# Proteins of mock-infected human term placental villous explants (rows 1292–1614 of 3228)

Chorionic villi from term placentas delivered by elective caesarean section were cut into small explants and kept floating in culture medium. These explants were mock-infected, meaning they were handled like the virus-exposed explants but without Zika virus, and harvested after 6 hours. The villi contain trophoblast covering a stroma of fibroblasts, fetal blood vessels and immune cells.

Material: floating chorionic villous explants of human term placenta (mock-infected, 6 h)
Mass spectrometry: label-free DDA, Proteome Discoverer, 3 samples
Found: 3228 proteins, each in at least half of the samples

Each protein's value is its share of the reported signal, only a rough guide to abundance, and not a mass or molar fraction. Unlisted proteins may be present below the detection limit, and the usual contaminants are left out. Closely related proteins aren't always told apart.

| Gene name | Share (ppm) |
| --- | --- |
| SDCBP | 42 |
| PSG2 | 42 |
| PURA | 42 |
| SELENOF | 42 |
| ME2 | 42 |
| MTPN | 42 |
| VWA1 | 42 |
| TPP1 | 42 |
| ERC1 | 42 |
| C1QBP | 42 |
| NDUFAB1 | 41 |
| DLG5 | 41 |
| EPS8L1 | 41 |
| CDK11A | 41 |
| PXDN | 41 |
| CPOX | 41 |
| GBE1 | 41 |
| CHMP1A | 41 |
| ITIH4 | 41 |
| STX12 | 41 |
| SARS1 | 41 |
| ACTR1B | 41 |
| PRKCA | 41 |
| PSMD5 | 41 |
| MAN1C1 | 41 |
| PUF60 | 41 |
| VAPB | 41 |
| TYMP | 41 |
| GNAI3 | 41 |
| CEBPB | 40 |
| ANP32E | 40 |
| SRPRB | 40 |
| UBA2 | 40 |
| ATP6V0D1 | 40 |
| SMARCA4 | 40 |
| CEPT1 | 40 |
| CNP | 40 |
| PCYOX1 | 40 |
| MAFF | 40 |
| ACSF2 | 40 |
| CAST | 40 |
| PPM1F | 40 |
| STK10 | 39 |
| KLC1 | 39 |
| RPS27L | 39 |
| UBQLN1 | 39 |
| NHERF1 | 39 |
| CLIC5 | 39 |
| PRKAR1A | 39 |
| PHF5A | 39 |
| CSNK2A1 | 39 |
| HRG | 39 |
| NUTF2 | 39 |
| SMS | 39 |
| GOLGA5 | 39 |
| HLA-B | 38 |
| SSR1 | 38 |
| PDXK | 38 |
| NUP160 | 38 |
| PAICS | 38 |
| CHD4 | 38 |
| IST1 | 38 |
| NUP107 | 38 |
| PGM1 | 38 |
| PGM2 | 38 |
| AEBP1 | 38 |
| COTL1 | 38 |
| NDUFA12 | 38 |
| SH3GLB1 | 38 |
| ACOT9 | 38 |
| ACADM | 38 |
| NUCB1 | 38 |
| STAT5B | 37 |
| SLC12A4 | 37 |
| AHCYL2 | 37 |
| GART | 37 |
| KARS1 | 37 |
| AFDN | 37 |
| DDX6 | 37 |
| EIF2A | 37 |
| LPCAT3 | 37 |
| ACADS | 37 |
| CPM | 37 |
| FAF2 | 37 |
| CDK5RAP3 | 37 |
| MAGOH | 37 |
| SCFD1 | 37 |
| RBMS3 | 37 |
| TCERG1 | 36 |
| ACIN1 | 36 |
| COL21A1 | 36 |
| ABCD3 | 36 |
| CAPRIN1 | 36 |
| SRP9 | 36 |
| SLC7A5 | 36 |
| SLC43A2 | 36 |
| ALDH6A1 | 36 |
| PLOD1 | 36 |
| GOLGA2 | 36 |
| ASPH | 36 |
| SCAMP2 | 36 |
| FMR1 | 36 |
| CARHSP1 | 36 |
| FAM98B | 36 |
| COPZ1 | 35 |
| KRAS | 35 |
| PRCP | 35 |
| HEBP1 | 35 |
| CCAR1 | 35 |
| LIN7C | 35 |
| PSMD12 | 35 |
| LRRC47 | 35 |
| YBX1 | 35 |
| SLMAP | 35 |
| NUP88 | 35 |
| IFI16 | 35 |
| SERPINA1 | 35 |
| GNB4 | 35 |
| NIPSNAP1 | 35 |
| DEK | 35 |
| FDXR | 35 |
| UBE2I | 34 |
| CRYBG2 | 34 |
| SMARCD1 | 34 |
| DNPEP | 34 |
| NUCB2 | 34 |
| NEK7 | 34 |
| MYDGF | 34 |
| ALAD | 34 |
| PSMD8 | 34 |
| PTMA | 34 |
| HGF | 34 |
| EPB42 | 34 |
| QKI | 34 |
| ALG5 | 34 |
| SLC22A11 | 33 |
| RP2 | 33 |
| AKR7A2 | 33 |
| FARSB | 33 |
| AFG3L2 | 33 |
| ENTPD1 | 33 |
| MFN2 | 33 |
| CEMIP2 | 33 |
| POLR2A | 33 |
| FLNC | 33 |
| MPST | 33 |
| CYBB | 33 |
| TACC2 | 33 |
| KMO | 33 |
| PDHX | 33 |
| GMFG | 33 |
| EIF4A2 | 33 |
| SWAP70 | 33 |
| GLDC | 33 |
| SH3GL1 | 33 |
| PREB | 32 |
| COL6A6 | 32 |
| DUSP9 | 32 |
| PRPF6 | 32 |
| AKAP12 | 32 |
| PF4 | 32 |
| NDUFA13 | 32 |
| VPS26A | 32 |
| TACC1 | 32 |
| GULP1 | 32 |
| NDUFC2 | 32 |
| TMEM205 | 32 |
| DYNLL2 | 32 |
| MCCC2 | 32 |
| ELOC | 32 |
| ANO10 | 32 |
| PAK2 | 32 |
| RAB4B | 31 |
| SUMO1 | 31 |
| SNX27 | 31 |
| FERMT3 | 31 |
| DERL1 | 31 |
| NANS | 31 |
| MME | 31 |
| CUL4A | 31 |
| CFL2 | 31 |
| SEC63 | 31 |
| FKBP15 | 31 |
| CRYZ | 31 |
| PFDN5 | 31 |
| GSPT1 | 31 |
| EFEMP2 | 31 |
| RHOB | 31 |
| CUL3 | 31 |
| RAB18 | 31 |
| PDE4DIP | 31 |
| FAM120A | 31 |
| COLEC12 | 31 |
| DAPK1 | 31 |
| YES1 | 31 |
| RDH11 | 30 |
| CTBP1 | 30 |
| RDH13 | 30 |
| PABPN1 | 30 |
| ATP2B3 | 30 |
| LYN | 30 |
| NDUFB6 | 30 |
| NDUFB5 | 30 |
| HGS | 30 |
| EML1 | 30 |
| STEAP4 | 30 |
| SYNE1 | 30 |
| PNN | 30 |
| RAP1A | 30 |
| RPLP1 | 30 |
| LGALS3 | 30 |
| NDUFB11 | 30 |
| EIF5 | 30 |
| DIABLO | 30 |
| ENDOU | 30 |
| AGO2 | 30 |
| IARS1 | 30 |
| CPNE1 | 30 |
| ARHGAP17 | 30 |
| EIF2B5 | 30 |
| ABCF1 | 29 |
| PSG9 | 29 |
| YAP1 | 29 |
| BZW1 | 29 |
| RCC2 | 29 |
| ITGA2B | 29 |
| RRAS2 | 29 |
| VPS45 | 29 |
| HSPA12B | 29 |
| NUP133 | 29 |
| HINT2 | 29 |
| AP3S1 | 29 |
| RCN2 | 29 |
| BLMH | 29 |
| PSMB1 | 29 |
| FECH | 29 |
| SNX5 | 29 |
| SLC25A4 | 29 |
| FKBP2 | 29 |
| GRPEL1 | 29 |
| PSMB5 | 28 |
| GIMAP4 | 28 |
| PPA2 | 28 |
| IGHG2 | 28 |
| HIP1 | 28 |
| HCFC1 | 28 |
| DHRS7B | 28 |
| DNAJC8 | 28 |
| OCIAD1 | 28 |
| FARP1 | 28 |
| FCER1G | 28 |
| SPINT1 | 28 |
| EPB41 | 28 |
| NSFL1C | 28 |
| PSMB4 | 28 |
| SCO1 | 28 |
| GET3 | 28 |
| CRK | 28 |
| SUN1 | 28 |
| ST3GAL4 | 28 |
| RSL1D1 | 28 |
| NDUFV2 | 28 |
| CSNK2A2 | 28 |
| COL4A3 | 28 |
| ACOT1 | 28 |
| MGST2 | 28 |
| SEH1L | 28 |
| WDR18 | 28 |
| CSNK2B | 28 |
| STX4 | 27 |
| ARPC1A | 27 |
| NPC1 | 27 |
| LSM6 | 27 |
| AP1G1 | 27 |
| SRP72 | 27 |
| CSNK1A1 | 27 |
| TRAPPC8 | 27 |
| PPL | 27 |
| VDAC3 | 27 |
| IFI30 | 27 |
| ITPR2 | 27 |
| ACTL6A | 27 |
| THEM6 | 27 |
| SEPTIN10 | 27 |
| PAFAH1B2 | 27 |
| UBXN1 | 27 |
| SNAP23 | 27 |
| RAP2B | 27 |
| CORO7 | 27 |
| SLC27A2 | 27 |
| SRRM2 | 27 |
| DYNC1I2 | 27 |
| PPFIBP1 | 27 |
| ABLIM1 | 26 |
| ECI2 | 26 |
| PALMD | 26 |
| NAGK | 26 |
| TOR1AIP2 | 26 |
| FKBP3 | 26 |
| RNPEP | 26 |
| MAP4K4 | 26 |
| MTHFD1 | 26 |
| PC | 26 |
| SRSF6 | 26 |
| EXOC1 | 26 |
| MICOS13 | 26 |
| CBX5 | 26 |
| ECHDC3 | 26 |
| MRPL12 | 26 |
| KDSR | 26 |
| GLRX | 26 |
| SYVN1 | 26 |
| BST2 | 26 |
| AGFG1 | 26 |
| PRRC1 | 26 |
| UBE2D3 | 26 |
| ROCK2 | 26 |
| PDLIM3 | 26 |
| CADM1 | 25 |
| PITHD1 | 25 |
| CD47 | 25 |
| KPNA4 | 25 |
| ANKFY1 | 25 |